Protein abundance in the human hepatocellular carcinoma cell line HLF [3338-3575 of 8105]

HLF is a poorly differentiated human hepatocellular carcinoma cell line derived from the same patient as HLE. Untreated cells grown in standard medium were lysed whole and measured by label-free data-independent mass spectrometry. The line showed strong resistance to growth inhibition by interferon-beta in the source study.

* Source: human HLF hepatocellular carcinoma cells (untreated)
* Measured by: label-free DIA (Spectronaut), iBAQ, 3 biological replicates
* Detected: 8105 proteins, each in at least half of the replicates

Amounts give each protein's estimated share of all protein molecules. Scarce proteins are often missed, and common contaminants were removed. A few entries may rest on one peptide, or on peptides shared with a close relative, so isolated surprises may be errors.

| gene name | accession | name | abundance (ppm) | detected in |
| --- | --- | --- | --- | --- |
| OPTN | Q96CV9 | Optineurin | 15 | 3/3 |
| TOM1L1 | O75674 | TOM1-like protein 1 | 15 | 3/3 |
| YBEY | P58557 | Endoribonuclease YbeY | 15 | 3/3 |
| BRCC3 | P46736 | Lys-63-specific deubiquitinase BRCC36 | 15 | 3/3 |
| MIEN1 | Q9BRT3 | Migration and invasion enhancer 1 | 15 | 3/3 |
| PLBD1 | Q6P4A8 | Phospholipase B-like 1 | 15 | 3/3 |
| TIMM17B | O60830 | Mitochondrial import inner membrane translocase subunit Tim17-B | 15 | 3/3 |
| PAAF1 | Q9BRP4 | Proteasomal ATPase-associated factor 1 | 15 | 3/3 |
| NCDN | Q9UBB6 | Neurochondrin | 15 | 3/3 |
| SPATS2 | Q86XZ4 | Spermatogenesis-associated serine-rich protein 2 | 15 | 3/3 |
| PTBP3 | O95758 | Polypyrimidine tract-binding protein 3 | 15 | 3/3 |
| BIN1 | O00499 | Myc box-dependent-interacting protein 1 | 15 | 3/3 |
| HMCES | Q96FZ2 | Abasic site processing protein HMCES | 15 | 3/3 |
| EXOC4 | Q96A65 | Exocyst complex component 4 | 15 | 3/3 |
| ACOT8 | O14734 | Acyl-coenzyme A thioesterase 8 | 15 | 3/3 |
| CASK | O14936 | Peripheral plasma membrane protein CASK | 15 | 3/3 |
| KYAT3 | Q6YP21 | Kynurenine--oxoglutarate transaminase 3 | 14 | 3/3 |
| FOXK1 | P85037 | Forkhead box protein K1 | 14 | 3/3 |
| FAM114A2 | Q9NRY5 | Protein FAM114A2 | 14 | 3/3 |
| DHRS7 | Q9Y394 | Dehydrogenase/reductase SDR family member 7 | 14 | 3/3 |
| CHM | P24386 | Rab proteins geranylgeranyltransferase component A 1 | 14 | 3/3 |
| RABL6 | Q3YEC7 | Rab-like protein 6 | 14 | 3/3 |
| TOE1 | Q96GM8 | Target of EGR1 protein 1 | 14 | 3/3 |
| NOL12 | Q9UGY1 | Nucleolar protein 12 | 14 | 3/3 |
| VPS16 | Q9H269 | Vacuolar protein sorting-associated protein 16 homolog | 14 | 3/3 |
| QPCTL | Q9NXS2 | Glutaminyl-peptide cyclotransferase-like protein | 14 | 3/3 |
| PIAS4 | Q8N2W9 | E3 SUMO-protein ligase PIAS4 | 14 | 3/3 |
| NFKBIB | Q15653 | NF-kappa-B inhibitor beta | 14 | 3/3 |
| CHMP2B | Q9UQN3 | Charged multivesicular body protein 2b | 14 | 3/3 |
| KDM2A | Q9Y2K7 | Lysine-specific demethylase 2A | 14 | 3/3 |
| PACS1 | Q6VY07 | Phosphofurin acidic cluster sorting protein 1 | 14 | 3/3 |
| PHLDB1 | Q86UU1 | Pleckstrin homology-like domain family B member 1 | 14 | 3/3 |
| EI24 | O14681 | Etoposide-induced protein 2.4 homolog | 14 | 3/3 |
| SCD5 | Q86SK9 | Stearoyl-CoA desaturase 5 | 14 | 3/3 |
| PARVB | Q9HBI1 | Beta-parvin | 14 | 3/3 |
| TBL1XR1 | Q9BZK7 | F-box-like/WD repeat-containing protein TBL1XR1 | 14 | 3/3 |
| METTL5 | Q9NRN9 | rRNA N(6)-adenosine-methyltransferase METTL5 | 14 | 3/3 |
| POTEF | A5A3E0 | POTE ankyrin domain family member F | 14 | 3/3 |
| PUS1 | Q9Y606 | Pseudouridylate synthase 1 homolog | 14 | 3/3 |
| DOCK7 | Q96N67 | Dedicator of cytokinesis protein 7 | 14 | 3/3 |
| POP7 | O75817 | Ribonuclease P protein subunit p20 | 14 | 3/3 |
| TACC1 | O75410 | Transforming acidic coiled-coil-containing protein 1 | 14 | 3/3 |
| RRAGC | Q9HB90 | Ras-related GTP-binding protein C | 14 | 3/3 |
| FAM32A | Q9Y421 | Protein FAM32A | 14 | 3/3 |
| ADAM9 | Q13443 | Disintegrin and metalloproteinase domain-containing protein 9 | 14 | 3/3 |
| ABHD11 | Q8NFV4 | sn-1-specific diacylglycerol lipase ABHD11 | 14 | 3/3 |
| SLC25A12 | O75746 | Electrogenic aspartate/glutamate antiporter SLC25A12, mitochondrial | 14 | 3/3 |
| RAB4A | P20338 | Ras-related protein Rab-4A | 14 | 3/3 |
| DIS3L2 | Q8IYB7 | DIS3-like exonuclease 2 | 14 | 3/3 |
| IKBKG | Q9Y6K9 | NF-kappa-B essential modulator | 14 | 3/3 |
| WRNIP1 | Q96S55 | ATPase WRNIP1 | 14 | 3/3 |
| VMA12 | Q8N511 | Vacuolar ATPase assembly protein VMA12 | 14 | 3/3 |
| CERT1 | Q9Y5P4 | Ceramide transfer protein | 14 | 3/3 |
| BOLA3 | Q53S33 | BolA-like protein 3 | 14 | 3/3 |
| VPS45 | Q9NRW7 | Vacuolar protein sorting-associated protein 45 | 14 | 3/3 |
| SPPL2C | Q8IUH8 | Signal peptide peptidase-like 2C | 14 | 3/3 |
| FCHO2 | Q0JRZ9 | F-BAR domain only protein 2 | 14 | 3/3 |
| GATAD2A | Q86YP4 | Transcriptional repressor p66-alpha | 14 | 3/3 |
| ZWINT | O95229 | Outer kinetochore KNL1 complex subunit ZWINT | 14 | 3/3 |
| POLR3F | Q9H1D9 | DNA-directed RNA polymerase III subunit RPC6 | 14 | 3/3 |
| EDC3 | Q96F86 | Enhancer of mRNA-decapping protein 3 | 14 | 3/3 |
| MAP1S | Q66K74 | Microtubule-associated protein 1S | 14 | 3/3 |
| AKT2 | P31751 | RAC-beta serine/threonine-protein kinase | 14 | 3/3 |
| PRP4K | Q13523 | Serine/threonine-protein kinase PRP4 homolog | 14 | 3/3 |
| UFSP2 | Q9NUQ7 | Ufm1-specific protease 2 | 14 | 3/3 |
| GTF2A1 | P52655 | Transcription initiation factor IIA subunit 1 | 14 | 3/3 |
| BCKDK | O14874 | Branched-chain alpha-ketoacid dehydrogenase kinase | 14 | 3/3 |
| SCYL2 | Q6P3W7 | SCY1-like protein 2 | 14 | 3/3 |
| CHD8 | Q9HCK8 | Chromodomain-helicase-DNA-binding protein 8 | 14 | 3/3 |
| ITCH | Q96J02 | E3 ubiquitin-protein ligase Itchy homolog | 14 | 3/3 |
| TTC5 | Q8N0Z6 | Tetratricopeptide repeat protein 5 | 14 | 3/3 |
| RHOT2 | Q8IXI1 | Mitochondrial Rho GTPase 2 | 14 | 3/3 |
| CDC16 | Q13042 | Cell division cycle protein 16 homolog | 14 | 3/3 |
| MTA3 | Q9BTC8 | Metastasis-associated protein MTA3 | 14 | 3/3 |
| KDM3B | Q7LBC6 | Lysine-specific demethylase 3B | 14 | 3/3 |
| RAB24 | Q969Q5 | Ras-related protein Rab-24 | 14 | 3/3 |
| SUN1 | O94901 | SUN domain-containing protein 1 | 14 | 3/3 |
| RPUSD3 | Q6P087 | Mitochondrial mRNA pseudouridine synthase RPUSD3 | 14 | 3/3 |
| RETSAT | Q6NUM9 | All-trans-retinol 13,14-reductase | 14 | 3/3 |
| SPTLC2 | O15270 | Serine palmitoyltransferase 2 | 14 | 3/3 |
| TMED1 | Q13445 | Transmembrane emp24 domain-containing protein 1 | 14 | 3/3 |
| MRPS10 | P82664 | Small ribosomal subunit protein uS10m | 14 | 3/3 |
| NFYB | P25208 | Nuclear transcription factor Y subunit beta | 14 | 3/3 |
| CEP43 | O95684 | Centrosomal protein 43 | 14 | 3/3 |
| GGH | Q92820 | Gamma-glutamyl hydrolase | 14 | 3/3 |
| TTC27 | Q6P3X3 | Tetratricopeptide repeat protein 27 | 14 | 3/3 |
| DCAF8 | Q5TAQ9 | DDB1- and CUL4-associated factor 8 | 14 | 3/3 |
| MYO18A | Q92614 | Unconventional myosin-XVIIIa | 14 | 3/3 |
| MSRB3 | Q8IXL7 | Methionine-R-sulfoxide reductase B3 | 14 | 3/3 |
| ANKFY1 | Q9P2R3 | Rabankyrin-5 | 14 | 3/3 |
| CC2D1A | Q6P1N0 | Coiled-coil and C2 domain-containing protein 1A | 14 | 3/3 |
| VPS18 | Q9P253 | Vacuolar protein sorting-associated protein 18 homolog | 14 | 3/3 |
| NUDT19 | A8MXV4 | Acyl-coenzyme A diphosphatase NUDT19 | 14 | 3/3 |
| CANT1 | Q8WVQ1 | Soluble calcium-activated nucleotidase 1 | 14 | 3/3 |
| PCYT1B | Q9Y5K3 | Choline-phosphate cytidylyltransferase B | 14 | 3/3 |
| YTHDC2 | Q9H6S0 | 3'-5' RNA helicase YTHDC2 | 14 | 3/3 |
| AARS2 | Q5JTZ9 | Alanine--tRNA ligase, mitochondrial | 14 | 3/3 |
| DHX36 | Q9H2U1 | ATP-dependent DNA/RNA helicase DHX36 | 14 | 3/3 |
| XIAP | P98170 | E3 ubiquitin-protein ligase XIAP | 14 | 3/3 |
| CRYM | Q14894 | Ketimine reductase mu-crystallin | 14 | 3/3 |
| FLOT2 | Q14254 | Flotillin-2 | 14 | 3/3 |
| ZNF622 | Q969S3 | Cytoplasmic 60S subunit biogenesis factor ZNF622 | 14 | 3/3 |
| SRR | Q9GZT4 | Serine racemase | 14 | 3/3 |
| SLC30A7 | Q8NEW0 | Zinc transporter 7 | 14 | 3/3 |
| NMD3 | Q96D46 | 60S ribosomal export protein NMD3 | 14 | 3/3 |
| GON7 | Q9BXV9 | EKC/KEOPS complex subunit GON7 | 14 | 3/3 |
| RRP36 | Q96EU6 | Ribosomal RNA processing protein 36 homolog | 14 | 3/3 |
| CLPTM1L | Q96KA5 | Lipid scramblase CLPTM1L | 14 | 3/3 |
| CDC23 | Q9UJX2 | Cell division cycle protein 23 homolog | 14 | 3/3 |
| GULP1 | Q9UBP9 | PTB domain-containing engulfment adapter protein 1 | 14 | 3/3 |
| ADGRL2 | O95490 | Adhesion G protein-coupled receptor L2 | 14 | 3/3 |
| DOCK9 | Q9BZ29 | Dedicator of cytokinesis protein 9 | 14 | 3/3 |
| PCK2 | Q16822 | Phosphoenolpyruvate carboxykinase [GTP], mitochondrial | 14 | 3/3 |
| YLPM1 | P49750 | YLP motif-containing protein 1 | 14 | 3/3 |
| ZFYVE16 | Q7Z3T8 | Zinc finger FYVE domain-containing protein 16 | 14 | 3/3 |
| SPOUT1 | Q5T280 | 28S rRNA (uridine-N(3))-methyltransferase | 14 | 3/3 |
| MIOS | Q9NXC5 | GATOR2 complex protein MIOS | 14 | 3/3 |
| HIGD2A | Q9BW72 | HIG1 domain family member 2A, mitochondrial | 14 | 3/3 |
| MAFF | Q9ULX9 | Transcription factor MafF | 14 | 3/3 |
| WFS1 | O76024 | Wolframin | 14 | 3/3 |
| PARD3 | Q8TEW0 | Partitioning defective 3 homolog | 14 | 3/3 |
| UTP6 | Q9NYH9 | U3 small nucleolar RNA-associated protein 6 homolog | 14 | 3/3 |
| HMMR | O75330 | Hyaluronan mediated motility receptor | 14 | 3/3 |
| RAD51AP1 | Q96B01 | RAD51-associated protein 1 | 14 | 3/3 |
| GAK | O14976 | Cyclin-G-associated kinase | 14 | 3/3 |
| SHARPIN | Q9H0F6 | Sharpin | 14 | 3/3 |
| RAB3GAP2 | Q9H2M9 | Rab3 GTPase-activating protein non-catalytic subunit | 14 | 3/3 |
| REPS1 | Q96D71 | RalBP1-associated Eps domain-containing protein 1 | 14 | 3/3 |
| PTPN14 | Q15678 | Tyrosine-protein phosphatase non-receptor type 14 | 14 | 3/3 |
| GMDS | O60547 | GDP-mannose 4,6 dehydratase | 14 | 3/3 |
| INF2 | Q27J81 | Inverted formin-2 | 14 | 3/3 |
| DESI1 | Q6ICB0 | Desumoylating isopeptidase 1 | 14 | 3/3 |
| TCAF1 | Q9Y4C2 | TRPM8 channel-associated factor 1 | 13 | 3/3 |
| PCYT1A | P49585 | Choline-phosphate cytidylyltransferase A | 13 | 3/3 |
| FAM120A | Q9NZB2 | Constitutive coactivator of PPAR-gamma-like protein 1 | 13 | 3/3 |
| TSPO | P30536 | Translocator protein | 13 | 3/3 |
| DNAAF10 | Q96MX6 | Dynein axonemal assembly factor 10 | 13 | 3/3 |
| SEC16A | O15027 | Protein transport protein Sec16A | 13 | 3/3 |
| WDR45B | Q5MNZ6 | WD repeat domain phosphoinositide-interacting protein 3 | 13 | 3/3 |
| GRK2 | P25098 | Beta-adrenergic receptor kinase 1 | 13 | 3/3 |
| MGAT2 | Q10469 | Alpha-1,6-mannosyl-glycoprotein 2-beta-N-acetylglucosaminyltransferase | 13 | 3/3 |
| AQR | O60306 | RNA helicase aquarius | 13 | 3/3 |
| OTUD6B | Q8N6M0 | Deubiquitinase OTUD6B | 13 | 3/3 |
| WDR75 | Q8IWA0 | WD repeat-containing protein 75 | 13 | 3/3 |
| ATP6V1H | Q9UI12 | V-type proton ATPase subunit H | 13 | 3/3 |
| SURF1 | Q15526 | Surfeit locus protein 1 | 13 | 3/3 |
| DHRS1 | Q96LJ7 | Dehydrogenase/reductase SDR family member 1 | 13 | 3/3 |
| TRIM26 | Q12899 | Tripartite motif-containing protein 26 | 13 | 3/3 |
| TBK1 | Q9UHD2 | Serine/threonine-protein kinase TBK1 | 13 | 3/3 |
| TMEM115 | Q12893 | Transmembrane protein 115 | 13 | 3/3 |
| COMMD6 | Q7Z4G1 | COMM domain-containing protein 6 | 13 | 3/3 |
| CBX6 | O95503 | Chromobox protein homolog 6 | 13 | 2/3 |
| HYI | Q5T013 | Putative hydroxypyruvate isomerase | 13 | 3/3 |
| CAVIN2 | O95810 | Caveolae-associated protein 2 | 13 | 3/3 |
| SEC24D | O94855 | Protein transport protein Sec24D | 13 | 3/3 |
| PPCDC | Q96CD2 | Phosphopantothenoylcysteine decarboxylase | 13 | 3/3 |
| ASDURF | L0R819 | ASNSD1 upstream open reading frame protein | 13 | 3/3 |
| CENPP | Q6IPU0 | Centromere protein P | 13 | 3/3 |
| PTTG1IP | P53801 | Pituitary tumor-transforming gene 1 protein-interacting protein | 13 | 3/3 |
| THOC5 | Q13769 | THO complex subunit 5 | 13 | 3/3 |
| CENPV | Q7Z7K6 | Centromere protein V | 13 | 3/3 |
| STAM2 | O75886 | Signal transducing adapter molecule 2 | 13 | 3/3 |
| STK38 | Q15208 | Serine/threonine-protein kinase 38 | 13 | 3/3 |
| PDIA5 | Q14554 | Protein disulfide-isomerase A5 | 13 | 3/3 |
| CHAC2 | Q8WUX2 | Glutathione-specific gamma-glutamylcyclotransferase 2 | 13 | 3/3 |
| SLC30A1 | Q9Y6M5 | Proton-coupled zinc antiporter SLC30A1 | 13 | 3/3 |
| YJU2 | Q9BW85 | Splicing factor YJU2 | 13 | 3/3 |
| USP48 | Q86UV5 | Ubiquitin carboxyl-terminal hydrolase 48 | 13 | 3/3 |
| GTPBP1 | O00178 | GTP-binding protein 1 | 13 | 3/3 |
| UQCC3 | Q6UW78 | Ubiquinol-cytochrome-c reductase complex assembly factor 3 | 13 | 3/3 |
| PINX1 | Q96BK5 | PIN2/TERF1-interacting telomerase inhibitor 1 | 13 | 3/3 |
| MCAT | Q8IVS2 | Malonyl-CoA-acyl carrier protein transacylase, mitochondrial | 13 | 3/3 |
| BRI3BP | Q8WY22 | BRI3-binding protein | 13 | 3/3 |
| SCO2 | O43819 | Protein SCO2 homolog, mitochondrial | 13 | 3/3 |
| EXOC1 | Q9NV70 | Exocyst complex component 1 | 13 | 3/3 |
| MAPKAPK2 | P49137 | MAP kinase-activated protein kinase 2 | 13 | 3/3 |
| HAX1 | O00165 | HCLS1-associated protein X-1 | 13 | 3/3 |
| SERF2 | P84101 | Small EDRK-rich factor 2 | 13 | 2/3 |
| SMARCD2 | Q92925 | SWI/SNF-related matrix-associated actin-dependent regulator of chromatin subfamily D member 2 | 13 | 3/3 |
| WDFY1 | Q8IWB7 | WD repeat and FYVE domain-containing protein 1 | 13 | 3/3 |
| ARK2N | Q96B23 | Protein ARK2N | 13 | 3/3 |
| GBE1 | Q04446 | 1,4-alpha-glucan-branching enzyme | 13 | 3/3 |
| ACSS2 | Q9NR19 | Acetyl-coenzyme A synthetase, cytoplasmic | 13 | 3/3 |
| FECH | P22830 | Ferrochelatase, mitochondrial | 13 | 3/3 |
| SUN2 | Q9UH99 | SUN domain-containing protein 2 | 13 | 3/3 |
| SLFN11 | Q7Z7L1 | Schlafen family member 11 | 13 | 3/3 |
| DNAJC17 | Q9NVM6 | DnaJ homolog subfamily C member 17 | 13 | 3/3 |
| APLP2 | Q06481 | Amyloid beta precursor like protein 2 | 13 | 3/3 |
| SELENOI | Q9C0D9 | Ethanolaminephosphotransferase 1 | 13 | 3/3 |
| NDUFA7 | O95182 | NADH dehydrogenase [ubiquinone] 1 alpha subcomplex subunit 7 | 13 | 3/3 |
| MMTAG2 | Q9BU76 | Multiple myeloma tumor-associated protein 2 | 13 | 3/3 |
| SLC29A1 | Q99808 | Equilibrative nucleoside transporter 1 | 13 | 3/3 |
| TNC | P24821 | Tenascin | 13 | 3/3 |
| DCAF7 | P61962 | DDB1- and CUL4-associated factor 7 | 13 | 3/3 |
| NOPCHAP1 | Q8N5I9 | NOP protein chaperone 1 | 13 | 3/3 |
| KRI1 | Q8N9T8 | Protein KRI1 homolog | 13 | 3/3 |
| SELP | P16109 | P-selectin | 13 | 3/3 |
| CHAF1B | Q13112 | Chromatin assembly factor 1 subunit B | 13 | 3/3 |
| ISY1 | Q9ULR0 | Pre-mRNA-splicing factor ISY1 homolog | 13 | 3/3 |
| ASRGL1 | Q7L266 | Isoaspartyl peptidase/L-asparaginase | 13 | 3/3 |
| CDKN2AIP | Q9NXV6 | CDKN2A-interacting protein | 13 | 3/3 |
| UBA5 | Q9GZZ9 | Ubiquitin-like modifier-activating enzyme 5 | 13 | 3/3 |
| ACBD5 | Q5T8D3 | Acyl-CoA-binding domain-containing protein 5 | 13 | 3/3 |
| MAD1L1 | Q9Y6D9 | Mitotic spindle assembly checkpoint protein MAD1 | 13 | 3/3 |
| FBXO17 | Q96EF6 | F-box only protein 17 | 13 | 3/3 |
| NSUN4 | Q96CB9 | 5-cytosine rRNA methyltransferase NSUN4 | 13 | 3/3 |
| CENATAC | Q86UT8 | Centrosomal AT-AC splicing factor | 13 | 3/3 |
| IGF2R | P11717 | Cation-independent mannose-6-phosphate receptor | 13 | 3/3 |
| SMIM12 | Q96EX1 | Small integral membrane protein 12 | 13 | 3/3 |
| SUZ12 | Q15022 | Polycomb protein SUZ12 | 13 | 3/3 |
| LIMD1 | Q9UGP4 | LIM domain-containing protein 1 | 13 | 3/3 |
| GLMN | Q92990 | Glomulin | 13 | 3/3 |
| DST | Q03001 | Dystonin | 13 | 3/3 |
| TBC1D10B | Q4KMP7 | TBC1 domain family member 10B | 13 | 3/3 |
| RNGTT | O60942 | mRNA-capping enzyme | 13 | 3/3 |
| FAM177A1 | Q8N128 | Protein FAM177A1 | 13 | 3/3 |
| CNPY4 | Q8N129 | Protein canopy homolog 4 | 13 | 3/3 |
| MT-ATP6 | P00846 | ATP synthase F(0) complex subunit a | 13 | 3/3 |
| DNASE2 | O00115 | Deoxyribonuclease-2-alpha | 13 | 3/3 |
| YTHDF1 | Q9BYJ9 | YTH domain-containing family protein 1 | 13 | 3/3 |
| WDR54 | Q9H977 | WD repeat-containing protein 54 | 13 | 3/3 |
| TIMM8A | O60220 | Mitochondrial import inner membrane translocase subunit Tim8 A | 13 | 3/3 |
| YIPF5 | Q969M3 | Protein YIPF5 | 13 | 3/3 |
| GGCX | P38435 | Vitamin K-dependent gamma-carboxylase | 13 | 3/3 |
| MINPP1 | Q9UNW1 | Multiple inositol polyphosphate phosphatase 1 | 13 | 3/3 |
| HECTD3 | Q5T447 | E3 ubiquitin-protein ligase HECTD3 | 13 | 3/3 |
| RNF25 | Q96BH1 | E3 ubiquitin-protein ligase RNF25 | 13 | 3/3 |
| MRPS30 | Q9NP92 | Large ribosomal subunit protein mL65 | 13 | 3/3 |
| UTP20 | O75691 | Small subunit processome component 20 homolog | 13 | 3/3 |
| ACTR5 | Q9H9F9 | Actin-related protein 5 | 13 | 3/3 |
| MAEA | Q7L5Y9 | E3 ubiquitin-protein transferase MAEA | 13 | 3/3 |
| PPP1R10 | Q96QC0 | Serine/threonine-protein phosphatase 1 regulatory subunit 10 | 13 | 3/3 |
| DAPK3 | O43293 | Death-associated protein kinase 3 | 13 | 3/3 |
| GTF2H2 | Q13888 | General transcription factor IIH subunit 2 | 13 | 3/3 |
| ATXN7L3B | Q96GX2 | Ataxin-7-like protein 3B | 13 | 3/3 |
| NUF2 | Q9BZD4 | Kinetochore protein Nuf2 | 13 | 3/3 |
| WDR13 | Q9H1Z4 | WD repeat-containing protein 13 | 13 | 3/3 |
| LZTFL1 | Q9NQ48 | Leucine zipper transcription factor-like protein 1 | 13 | 3/3 |